== Proteome of mouse 8-cell embryos [1-398 of 2391] ==

Eight-cell embryos from C57BL/6J females crossed with PWK/PhJ males were collected in vivo about 62–65 hours after hCG, stripped of the zona pellucida and analysed whole by label-free mass spectrometry. Compaction takes place during this stage, which precedes the first lineage split into trophectoderm and inner cell mass.

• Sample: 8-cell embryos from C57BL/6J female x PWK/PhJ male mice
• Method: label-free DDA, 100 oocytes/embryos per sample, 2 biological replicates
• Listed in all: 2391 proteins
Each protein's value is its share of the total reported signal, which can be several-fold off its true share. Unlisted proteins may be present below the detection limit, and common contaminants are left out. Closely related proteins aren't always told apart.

1. Padi6; 14%
2. Ldhb; 12%
3. Nlrp14; 3.3%
4. Uchl1; 3%
5. Nlrp5; 3%
6. Dnmt1; 1.7%
7. Actg1; 1.7%
8. Khdc3; 1.7%
9. Tle6; 1.7%
10. Rps27a; 1.4%
11. Tuba1c; 1.4%
12. Prdx1; 1.4%
13. Tubb4b/Tubb4a; 1.3%
14. Pkm; 1.2%
15. Hspa8; 1.2%
16. Uhrf1; 1.1%
17. Ywhaz; 1.1%
18. Tuba1b; 0.95%
19. Pla2g4c; 0.93%
20. Eef1a1; 0.85%
21. Skp1; 0.77%
22. Hsp90aa1; 0.7%
23. G6pdx; 0.63%
24. Pecr; 0.58%
25. Zbed3; 0.58%
26. Bpgm; 0.57%
27. Nlrp4f; 0.55%
28. Npm2; 0.53%
29. Pebp1; 0.51%
30. Gapdh; 0.48%
31. Spin1; 0.48%
32. Hspd1; 0.47%
33. Cltc; 0.43%
34. Aldh9a1; 0.42%
35. Ooep; 0.4%
36. Hsp90b1; 0.4%
37. Ckb; 0.39%
38. Prdx2; 0.38%
39. Sod1; 0.36%
40. Rdx; 0.35%
41. Gyg1; 0.35%
42. Nudt5; 0.33%
43. Hspa5; 0.32%
44. Aldh2; 0.32%
45. Akr1b1; 0.32%
46. Gdi2; 0.31%
47. Aldh7a1; 0.31%
48. Aass; 0.28%
49. Mvp; 0.28%
50. Mdh2; 0.27%
51. Cul1; 0.27%
52. Cfl1; 0.27%
53. Uba1; 0.27%
54. Atp5f1b; 0.27%
55. Eef2; 0.26%
56. Hsp90ab1; 0.26%
57. Tubb2b; 0.26%
58. Aldoa; 0.24%
59. Nlrp9b; 0.24%
60. Atp5f1a; 0.23%
61. Hspe1; 0.23%
62. Cryl1; 0.22%
63. Nsf; 0.22%
64. Vcp; 0.2%
65. Nup155; 0.2%
66. Eno1; 0.2%
67. Prdx4; 0.2%
68. Stip1; 0.2%
69. Plaa; 0.19%
70. Akr1a1; 0.19%
71. Ywhae; 0.18%
72. Cand1; 0.18%
73. Ywhaq; 0.18%
74. Mtmr14; 0.18%
75. Anxa7; 0.18%
76. Ddb1; 0.18%
77. Gdpd1; 0.17%
78. Tubb5; 0.16%
79. Pfn1; 0.15%
80. Lcp1; 0.15%
81. Flnb; 0.15%
82. Hspa4; 0.14%
83. Acat1; 0.14%
84. Ppia; 0.14%
85. Oas1c; 0.14%
86. Ecpas; 0.14%
87. Cct2; 0.13%
88. H4c1; 0.13%
89. Hsph1; 0.13%
90. Adss2; 0.13%
91. Myh9; 0.13%
92. Anxa6; 0.13%
93. Gstm5; 0.13%
94. Ran; 0.12%
95. Paox; 0.12%
96. Pdia3; 0.12%
97. Cct5; 0.12%
98. Hspa9; 0.12%
99. Pdcd6ip; 0.12%
100. Dld; 0.12%
101. Rufy1; 0.12%
102. Cct8; 0.12%
103. Ldhc; 0.12%
104. St13; 0.12%
105. Impdh2; 0.11%
106. Ogdh; 0.11%
107. Nap1l4; 0.11%
108. Rab14; 0.11%
109. Kpnb1; 0.11%
110. Actc1/Acta1/Actg2/…; 0.11%, detected in 1 of 2
111. Vdac3; 0.1%
112. Apeh; 0.1%
113. Prdx5; 0.1%
114. Cops4; 0.1%
115. Cct4; 0.1%
116. Eif4a1; 0.099%
117. Slc25a5; 0.099%
118. Ube2d3; 0.099%
119. Tkt; 0.098%
120. Cfl2; 0.096%
121. Dync1h1; 0.096%
122. Cct3; 0.094%
123. Cct6a; 0.094%
124. Cct7; 0.094%
125. Tcp1; 0.093%
126. Immt; 0.092%
127. Fabp5; 0.091%
128. Carhsp1; 0.089%
129. Gda; 0.089%
130. Acox3; 0.088%
131. Tpi1; 0.086%
132. Actn4; 0.086%
133. Gpi; 0.086%
134. Ipo5; 0.085%
135. Wdr1; 0.085%
136. Ywhag; 0.084%
137. Calm3/Calm2/Calm1; 0.084%
138. Arhgdia; 0.083%
139. Ncl; 0.083%
140. Gmds; 0.083%
141. Eea1; 0.083%
142. Ddx19a; 0.082%
143. Nudc; 0.082%
144. Kpna2; 0.081%
145. Ube2k; 0.08%
146. Thop1; 0.08%
147. Rab1a; 0.08%
148. Nlrp4a; 0.079%
149. Eloc; 0.078%
150. Bcl2l10; 0.077%
151. Dnaja2; 0.076%
152. Marchf5; 0.075%
153. Psmd5; 0.075%
154. Npm1; 0.074%
155. Gstp1/Gstp2; 0.073%
156. Mecr; 0.073%
157. Ada; 0.07%
158. Sugt1; 0.07%
159. Uba6; 0.069%
160. Cse1l; 0.068%
161. Gpd1l; 0.068%
162. Hist1h2bp/H2bc12/H2bc4/…; 0.067%
163. Arg2; 0.067%
164. Pgk1; 0.067%
165. Tbc1d15; 0.066%
166. Oas1d; 0.066%
167. Acta1/Actc1/Actg2/…; 0.066%, detected in 1 of 2
168. Rplp0; 0.065%
169. P4hb; 0.064%
170. Slc25a31; 0.063%
171. Alpg; 0.063%
172. Glrx; 0.06%
173. Dstn; 0.06%
174. Tomm34; 0.059%
175. Eif5a; 0.059%
176. Ywhab; 0.059%
177. Ggct; 0.059%
178. Phb1; 0.059%
179. Fh; 0.058%
180. Pcna; 0.058%
181. Otub1; 0.058%
182. Rab2a; 0.057%
183. Lonp1; 0.057%
184. Eef1g; 0.057%
185. Pls1; 0.057%
186. Dnm1l; 0.057%
187. Ak2; 0.056%
188. Pgs1; 0.056%
189. Eef1d; 0.056%
190. Gnpda2; 0.056%
191. Pcbp1; 0.055%
192. Txnrd1; 0.055%
193. Idh3a; 0.055%
194. Pdxk; 0.055%
195. Cs; 0.054%
196. Copa; 0.054%
197. Tpd52; 0.054%
198. Rab11b; 0.053%
199. Rars1; 0.053%
200. Nipsnap2; 0.053%
201. Afg3l2; 0.052%
202. Kbtbd8; 0.052%
203. Akap12; 0.052%
204. Mdh1; 0.052%
205. Mif; 0.051%
206. Bub1b; 0.05%
207. Cox4i1; 0.049%
208. Tpt1; 0.049%
209. Tmem14c; 0.049%
210. Nasp; 0.049%
211. Ap1b1; 0.049%
212. Fahd2a; 0.048%
213. Cops2; 0.048%
214. Canx; 0.048%
215. Rnf114; 0.048%
216. Pitrm1; 0.048%
217. Miox; 0.048%
218. Ipo8; 0.048%
219. Usp9x; 0.047%
220. Isyna1; 0.047%
221. Ak4; 0.047%
222. Rab7a; 0.047%
223. Nlrp4b; 0.046%
224. Tubb6; 0.046%
225. Tuba4a; 0.046%
226. Rps3; 0.045%
227. Dppa5a; 0.045%
228. Dlst; 0.045%
229. Sfn; 0.044%
230. Naca; 0.044%
231. Myh11; 0.044%
232. Rps2; 0.043%
233. Eprs1; 0.043%
234. Cul4b; 0.043%
235. Rpsa; 0.043%
236. Vdac1; 0.043%
237. Dlat; 0.043%
238. Ppp2r1a; 0.043%
239. Zmpste24; 0.042%
240. Eef1b; 0.042%
241. Hadha; 0.042%
242. Hsd17b4; 0.042%
243. Copb1; 0.042%
244. Akr7a2; 0.042%
245. Rad23b; 0.042%
246. Rplp2; 0.041%
247. Mthfd1; 0.041%
248. Galm; 0.041%
249. Park7; 0.04%
250. Atp6v1a; 0.04%
251. Gps1; 0.039%
252. Dnaja1; 0.039%
253. Rpl4; 0.039%
254. Ppa1; 0.039%
255. Ahcy; 0.039%
256. Pdcd5; 0.039%
257. Usp5; 0.038%
258. Ahsa1; 0.038%
259. Cops7a; 0.038%
260. Cyb5r3; 0.038%
261. Pabpc1; 0.038%
262. Rps3a; 0.037%
263. Pafah1b1; 0.037%
264. Myl6; 0.037%
265. Rab1b; 0.037%
266. Set; 0.037%
267. Pdia6; 0.037%
268. Rps8; 0.037%
269. Atox1; 0.037%
270. Cops6; 0.037%
271. Rpl12; 0.037%
272. Eif2s2; 0.037%
273. Rack1; 0.036%
274. Pa2g4; 0.036%
275. Fbp1; 0.036%
276. Rgn; 0.036%
277. Tuba3a; 0.036%
278. Adprh; 0.036%
279. Calr; 0.036%
280. Copb2; 0.035%
281. Dnaja4; 0.035%
282. Hsd17b10; 0.034%
283. Gatd3; 0.034%
284. Ubr4; 0.034%
285. Glrx3; 0.034%
286. Atp6v1b2; 0.034%
287. Tsc22d1; 0.034%
288. Nlrp9a; 0.034%
289. Pgam1; 0.033%
290. Xpo1; 0.033%
291. Eif2s3x/Eif2s3y; 0.033%
292. Phb2; 0.033%
293. Tufm; 0.033%
294. Dnajc7; 0.032%
295. Actr3; 0.032%
296. Cops3; 0.032%
297. Nap1l1; 0.032%
298. Vapa; 0.032%
299. Trim28; 0.032%
300. Ctps1; 0.032%
301. Uchl3/Uchl4; 0.032%
302. Map4; 0.032%
303. Hnrnpa1; 0.032%
304. Elob; 0.031%
305. Cisd1; 0.031%
306. Ube2g1; 0.031%
307. Vat1; 0.031%
308. Atg16l1; 0.031%
309. Edc4; 0.03%
310. Eif2s1; 0.03%
311. Uso1; 0.03%
312. Rpl7; 0.029%
313. Rab6a; 0.029%
314. Hnrnpk; 0.029%
315. Pacsin2; 0.029%
316. Fbxw15; 0.029%
317. Rpl3; 0.028%
318. Vdac2; 0.028%
319. Adk; 0.028%
320. Tpp2; 0.028%
321. Ywhah; 0.028%
322. Cops5; 0.028%
323. Uqcrc2; 0.028%
324. Cpt2; 0.028%
325. Idh1; 0.028%
326. Opa1; 0.027%
327. H1-2/H1-3; 0.027%
328. Ddx3x/D1Pas1; 0.027%
329. Sub1; 0.027%
330. Pfdn5; 0.027%
331. Pycr3; 0.027%
332. Gstt2; 0.027%
333. Anp32b; 0.027%
334. Glmn; 0.026%
335. Psmd11; 0.026%
336. Gsta4; 0.026%
337. Arf1/Arf3; 0.026%
338. Rhpn2; 0.026%
339. Rpl23a; 0.026%
340. Naxe; 0.026%
341. Rps4x; 0.025%
342. Nsfl1c; 0.025%
343. Copg1; 0.025%
344. Hnrnpf; 0.025%
345. Adh5; 0.025%
346. Psma7; 0.025%
347. Uqcrc1; 0.025%
348. Rpl6; 0.025%
349. Rpl9; 0.025%
350. Iars1; 0.025%
351. Atp2a2; 0.024%
352. Vps35; 0.024%
353. Hnrnpa2b1; 0.024%
354. Pdhb; 0.024%
355. Lsm5; 0.024%
356. Arcn1; 0.024%
357. Fkbp4; 0.024%
358. Ube2n; 0.024%
359. A2ml1; 0.024%
360. Arl8b; 0.024%
361. Rpl18; 0.024%
362. Mtpn; 0.024%
363. Hspa4l; 0.024%
364. Hadhb; 0.023%
365. Arf5; 0.023%
366. Aco2; 0.023%
367. Daglb; 0.023%
368. Upp1; 0.023%
369. Psma6; 0.023%
370. Mgst3; 0.023%
371. Ehd4; 0.023%
372. Rpl7a; 0.023%
373. Rpe; 0.023%
374. Hnrnpa3; 0.023%
375. Stoml2; 0.023%
376. Gars1; 0.022%
377. Dynll1; 0.022%
378. Tacc3; 0.022%
379. Ddx6; 0.022%
380. H2aj/H2ac12/H2ac15/…; 0.022%, detected in 1 of 2
381. Psma5; 0.022%
382. Tpd52l2; 0.022%
383. Nutf2; 0.022%
384. Hint1; 0.022%
385. Aifm1; 0.022%
386. Tcl1a; 0.022%
387. Rab21; 0.022%
388. Psmd2; 0.022%
389. Psmc2; 0.022%
390. Polr2g; 0.021%
391. Acsl1; 0.021%
392. Sord; 0.021%
393. Ruvbl2; 0.021%
394. C1qbp; 0.021%
395. Actr2; 0.021%
396. Lamp1; 0.021%
397. Bhmt; 0.021%
398. Ccdc6; 0.021%

Maternal stores such as PADI6, NLRP14, NLRP5, KHDC3 and TLE6 still lead the ranking together with lactate dehydrogenase B. Mitochondrial enzymes of the citric acid cycle (malate dehydrogenase 2, citrate synthase) and the lysine-degrading enzyme AASS are also detected, along with the ubiquitin ligase scaffold cullin-1.